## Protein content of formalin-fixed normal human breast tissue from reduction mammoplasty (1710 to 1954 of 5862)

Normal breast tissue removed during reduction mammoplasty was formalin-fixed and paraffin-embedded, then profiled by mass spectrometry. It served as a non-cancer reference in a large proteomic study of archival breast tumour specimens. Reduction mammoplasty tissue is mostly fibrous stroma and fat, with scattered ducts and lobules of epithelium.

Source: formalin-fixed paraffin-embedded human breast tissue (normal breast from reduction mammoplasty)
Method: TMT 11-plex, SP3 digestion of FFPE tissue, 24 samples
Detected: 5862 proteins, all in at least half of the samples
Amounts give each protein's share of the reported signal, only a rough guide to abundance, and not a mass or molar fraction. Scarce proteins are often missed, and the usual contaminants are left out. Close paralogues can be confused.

ANKFY1 [Q9P2R3]: 92 ppm; PTN [P21246]: 92 ppm, found in 22 of 24; ENO2 [P09104]: 92 ppm; PSMD8 [P48556]: 92 ppm; MAOA [P21397]: 91 ppm; ACOT7 [O00154]: 91 ppm; GTF2F1 [P35269]: 91 ppm; HLA-B [P01889]: 91 ppm; ARFGAP3 [Q9NP61]: 91 ppm; GCLC [P48506]: 91 ppm; APPL1 [Q9UKG1]: 91 ppm; BOP1 [Q14137]: 91 ppm; MAP7 [Q14244]: 91 ppm; COX5A [P20674]: 91 ppm; SRSF4 [Q08170]: 91 ppm; BANF1 [O75531]: 91 ppm; RNPS1 [Q15287]: 91 ppm; EDC4 [Q6P2E9]: 91 ppm; SACM1L [Q9NTJ5]: 91 ppm; RBM22 [Q9NW64]: 91 ppm; CASK [O14936]: 91 ppm; IL16 [Q14005]: 91 ppm; PRKAA1 [Q13131]: 90 ppm; FMOD [Q06828]: 90 ppm; HMGN3 [Q15651]: 90 ppm; SMC4 [Q9NTJ3]: 90 ppm; PTPN1 [P18031]: 90 ppm; TRPS1 [Q9UHF7]: 90 ppm; EXOC4 [Q96A65]: 90 ppm.
MFAP1 [P55081]: 90 ppm; CHMP1B [Q7LBR1]: 90 ppm; RNMT [O43148]: 90 ppm; PACS1 [Q6VY07]: 90 ppm; OTUB1 [Q96FW1]: 90 ppm; CHID1 [Q9BWS9]: 90 ppm; MYEF2 [Q9P2K5]: 89 ppm; COX6B1 [P14854]: 89 ppm; RIC8A [Q9NPQ8]: 89 ppm; ALOX15B [O15296]: 89 ppm, found in 22 of 24; RTF1 [Q92541]: 89 ppm; NECAP2 [Q9NVZ3]: 89 ppm; IKBIP [Q70UQ0]: 89 ppm; GNL2 [Q13823]: 89 ppm; PPME1 [Q9Y570]: 89 ppm; F12 [P00748]: 89 ppm; AGO2 [Q9UKV8]: 89 ppm; ZNF512 [Q96ME7]: 89 ppm; SNX9 [Q9Y5X1]: 89 ppm; ATP6V1C1 [P21283]: 88 ppm; PHIP [Q8WWQ0]: 88 ppm; CHMP2B [Q9UQN3]: 88 ppm; ESRP1 [Q6NXG1]: 88 ppm; LSP1 [P33241]: 88 ppm; PFAS [O15067]: 88 ppm; TMEM214 [Q6NUQ4]: 88 ppm; CLIC4 [Q9Y696]: 88 ppm; PCYT2 [Q99447]: 88 ppm; MRPS15 [P82914]: 87 ppm.
CHTOP [Q9Y3Y2]: 87 ppm; ERBB2 [P04626]: 87 ppm; COX6C [P09669]: 87 ppm; PPID [Q08752]: 87 ppm; PFDN2 [Q9UHV9]: 87 ppm; EIF2B4 [Q9UI10]: 87 ppm; SNRPD1 [P62314]: 87 ppm; PGAM5 [Q96HS1]: 87 ppm; SNRNP40 [Q96DI7]: 87 ppm; DHX29 [Q7Z478]: 87 ppm; CHMP2A [O43633]: 87 ppm; CD47 [Q08722]: 86 ppm; PFDN6 [O15212]: 86 ppm; GPS1 [Q13098]: 86 ppm; ARF5 [P84085]: 86 ppm; SEC61B [P60468]: 86 ppm; RANBP3 [Q9H6Z4]: 86 ppm; FUCA1 [P04066]: 86 ppm; PRRC1 [Q96M27]: 86 ppm; RAB5B [P61020]: 85 ppm; NPC2 [P61916]: 85 ppm; C2 [P06681]: 85 ppm; SKIC3 [Q6PGP7]: 85 ppm; MT-CO2 [P00403]: 85 ppm; SCRN1 [Q12765]: 85 ppm; MARCKSL1 [P49006]: 85 ppm; FOXK1 [P85037]: 85 ppm; FAM50A [Q14320]: 85 ppm; GLIPR2 [Q9H4G4]: 85 ppm.
CSNK1A1 [P48729]: 85 ppm; CRK [P46108]: 85 ppm; PTER [Q96BW5]: 85 ppm; CARHSP1 [Q9Y2V2]: 84 ppm; SNRPE [P62304]: 84 ppm; IDE [P14735]: 84 ppm; DNAJC3 [Q13217]: 84 ppm; SF3A2 [Q15428]: 84 ppm; NIPBL [Q6KC79]: 84 ppm; PHPT1 [Q9NRX4]: 84 ppm; MRTO4 [Q9UKD2]: 84 ppm; C7 [P10643]: 84 ppm; CPT1A [P50416]: 84 ppm; IGF2BP2 [Q9Y6M1]: 84 ppm; TRIM47 [Q96LD4]: 84 ppm; TSFM [P43897]: 83 ppm; H6PD [O95479]: 83 ppm; TBCD [Q9BTW9]: 83 ppm; WDR5 [P61964]: 83 ppm; DDX54 [Q8TDD1]: 83 ppm; UBE2V1 [Q13404]: 83 ppm; NFIC [P08651]: 83 ppm; KIF2A [O00139]: 83 ppm; SH3GLB2 [Q9NR46]: 83 ppm; HINT1 [P49773]: 83 ppm; SEC24D [O94855]: 83 ppm; TRNT1 [Q96Q11]: 83 ppm; MRPS22 [P82650]: 83 ppm; TMED7 [Q9Y3B3]: 83 ppm.
TSNAX [Q99598]: 83 ppm; CD14 [P08571]: 83 ppm; HNMT [P50135]: 83 ppm; AHNAK2 [Q8IVF2]: 82 ppm; ASNS [P08243]: 82 ppm; FAF2 [Q96CS3]: 82 ppm; XRCC1 [P18887]: 82 ppm; THOC1 [Q96FV9]: 82 ppm; PARP9 [Q8IXQ6]: 82 ppm; THEM6 [Q8WUY1]: 82 ppm; ARHGAP17 [Q68EM7]: 82 ppm; ACSS2 [Q9NR19]: 82 ppm; MCCC1 [Q96RQ3]: 82 ppm; MPST [P25325]: 82 ppm; DOCK2 [Q92608]: 81 ppm; ISYNA1 [Q9NPH2]: 81 ppm; CBR3 [O75828]: 81 ppm; ALDH1L2 [Q3SY69]: 81 ppm; ARMT1 [Q9H993]: 81 ppm; GEMIN5 [Q8TEQ6]: 81 ppm; ENSA [O43768]: 81 ppm; UBE2I [P63279]: 81 ppm; TRIP10 [Q15642]: 81 ppm; WDR18 [Q9BV38]: 81 ppm; ALDH1A3 [P47895]: 81 ppm; ASMTL [O95671]: 81 ppm; ZNF185 [O15231]: 81 ppm; MRPL9 [Q9BYD2]: 80 ppm; CTCF [P49711]: 80 ppm.
PMVK [Q15126]: 80 ppm; PYCARD [Q9ULZ3]: 80 ppm; HMGB3 [O15347]: 80 ppm; TRMT10C [Q7L0Y3]: 80 ppm; MDC1 [Q14676]: 80 ppm; HSPA4L [O95757]: 80 ppm; MAP2K3 [P46734]: 80 ppm; CPOX [P36551]: 80 ppm; NADK2 [Q4G0N4]: 80 ppm; TUBB6 [Q9BUF5]: 80 ppm; NUP214 [P35658]: 80 ppm; ARF6 [P62330]: 80 ppm; RBM34 [P42696]: 80 ppm; IST1 [P53990]: 79 ppm; CDV3 [Q9UKY7]: 79 ppm; EPCAM [P16422]: 79 ppm; KPNA2 [P52292]: 79 ppm; MRPL12 [P52815]: 79 ppm; BAG2 [O95816]: 79 ppm; SNX27 [Q96L92]: 79 ppm; AP3M1 [Q9Y2T2]: 79 ppm; ALDH3A1 [P30838]: 79 ppm; UCHL1 [P09936]: 79 ppm; IFIT1 [P09914]: 79 ppm; PDK3 [Q15120]: 79 ppm; PLCB3 [Q01970]: 79 ppm; BSG [P35613]: 79 ppm; STK10 [O94804]: 79 ppm; COPS2 [P61201]: 79 ppm.
PDLIM4 [P50479]: 79 ppm; SPTLC1 [O15269]: 79 ppm; RPRD1B [Q9NQG5]: 78 ppm; CSTF2 [P33240]: 78 ppm; AGPS [O00116]: 78 ppm; HK2 [P52789]: 78 ppm; PLCG2 [P16885]: 78 ppm; CEP170 [Q5SW79]: 78 ppm; CDK1 [P06493]: 78 ppm; DNAJC9 [Q8WXX5]: 78 ppm; FMR1 [Q06787]: 78 ppm; IL4I1 [Q96RQ9]: 78 ppm; ATM [Q13315]: 78 ppm; COPG2 [Q9UBF2]: 77 ppm; RPA2 [P15927]: 77 ppm; NUFIP2 [Q7Z417]: 77 ppm; RRAS2 [P62070]: 77 ppm; NSDHL [Q15738]: 77 ppm; PPIH [O43447]: 77 ppm; NNMT [P40261]: 77 ppm; SLIRP [Q9GZT3]: 77 ppm; LBR [Q14739]: 77 ppm; DARS2 [Q6PI48]: 77 ppm; BLMH [Q13867]: 77 ppm; MCTS1 [Q9ULC4]: 77 ppm; DHX16 [O60231]: 77 ppm; DNAJC11 [Q9NVH1]: 77 ppm; CFHR1 [Q03591]: 77 ppm; SMARCE1 [Q969G3]: 76 ppm.
RRP1 [P56182]: 76 ppm; CNPY2 [Q9Y2B0]: 76 ppm; SMARCD2 [Q92925]: 76 ppm; ALDH5A1 [P51649]: 76 ppm; PSMD7 [P51665]: 76 ppm; HPRT1 [P00492]: 76 ppm; SOX11 [P35716]: 76 ppm, found in 21 of 24; DHRS7 [Q9Y394]: 76 ppm; ISG15 [P05161]: 76 ppm; IGLV8-61 [A0A075B6I0]: 76 ppm, found in 22 of 24; TFG [Q92734]: 76 ppm; LAMP1 [P11279]: 76 ppm; CMTR1 [Q8N1G2]: 76 ppm; PPP2R5D [Q14738]: 76 ppm; MAT2B [Q9NZL9]: 76 ppm; BAX [Q07812]: 76 ppm; RBM12B [Q8IXT5]: 75 ppm; RABL6 [Q3YEC7]: 75 ppm; KRAS [P01116]: 75 ppm; RBBP6 [Q7Z6E9]: 75 ppm; CTSS [P25774]: 75 ppm; ANLN [Q9NQW6]: 75 ppm; EIF2B1 [Q14232]: 75 ppm; SCPEP1 [Q9HB40]: 75 ppm; WDFY1 [Q8IWB7]: 75 ppm; ACAT2 [Q9BWD1]: 75 ppm; GLB1 [P16278]: 75 ppm; CSNK2A1 [P68400]: 75 ppm; PLPBP [O94903]: 75 ppm.
DUT [P33316]: 75 ppm; PDPR [Q8NCN5]: 74 ppm; GRB2 [P62993]: 74 ppm; SPON1 [Q9HCB6]: 74 ppm, found in 23 of 24; ETFDH [Q16134]: 74 ppm; LGMN [Q99538]: 74 ppm; GTF2F2 [P13984]: 74 ppm; OAS2 [P29728]: 74 ppm; ZNF326 [Q5BKZ1]: 74 ppm; FLOT1 [O75955]: 74 ppm; PLRG1 [O43660]: 74 ppm; PSME3 [P61289]: 74 ppm; YY1 [P25490]: 74 ppm.